A0A287FI72 – Uncharacterized protein in Hordeum vulgare

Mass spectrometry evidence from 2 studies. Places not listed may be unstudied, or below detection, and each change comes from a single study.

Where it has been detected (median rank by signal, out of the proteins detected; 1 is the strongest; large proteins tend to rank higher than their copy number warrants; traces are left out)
shoot [#530 of 1800 (1 study)]
root [#820 of 1900 (1 study)]
root tip [#1600 of 3900 (1 study)]

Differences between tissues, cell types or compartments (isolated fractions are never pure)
Hordeum vulgare | shoot vs root, untreated | 2.2× higher (n=3)